== RRP6L2, Protein RRP6-like 2 in Arabidopsis thaliana [A9LLI7] ==

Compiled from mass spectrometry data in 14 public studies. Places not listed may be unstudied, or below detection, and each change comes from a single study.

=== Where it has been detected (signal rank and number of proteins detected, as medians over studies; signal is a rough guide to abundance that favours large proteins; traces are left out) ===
- embryo | rank 170 of 1900 (1 study)
- seedling | rank 2400 of 5400 (4 studies, 2200 to 3800)
- mature pollen | rank 2400 of 3700 (1 study)
- cultured cells | rank 3000 of 5100 (2 studies, 2100 to 3900)
- whole plant | rank 4600 of 10000 (1 study)
- seed | rank 5400 of 7800 (1 study)

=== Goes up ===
- phosphate vs phosphate-starved, in Arabidopsis thaliana suspension cell cultures: 2.1× (n=4)
- phosphite vs phosphate-starved, in Arabidopsis thaliana suspension cell cultures: 1.8× (n=4)

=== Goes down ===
- 24 h white light vs 0 h (etiolated), in whole seedlings of Arabidopsis thaliana Col-0 grown 3 days in the dark: 2.3× (n=3)
- 72 h white light vs 0 h (etiolated), in whole seedlings of Arabidopsis thaliana Col-0 grown 3 days in the dark: 2.6× (n=3)
- 96 h white light vs 0 h (etiolated), in whole seedlings of Arabidopsis thaliana Col-0 grown 3 days in the dark: 2.2× (n=3)
- nitrogen starvation vs control with nitrogen, in Arabidopsis thaliana Col-0 plants: 4.2× (n=4)
- nitrogen starvation vs control with nitrogen, in atg5 knockout, in Arabidopsis thaliana plants: 3.8× (n=4)

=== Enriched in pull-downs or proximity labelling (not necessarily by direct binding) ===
- GBPL3-TurboID-3HA pull-down vs wild-type control pull-down, in streptavidin pull-downs from biotin-treated 7-day-old Arabidopsis thaliana seedlings: 9.2× (n=2)
- SR45-TurboID vs TurboID-YFP control, in streptavidin pull-downs from 10-day-old Arabidopsis thaliana seedlings: quantified only in SR45-TurboID (n=3)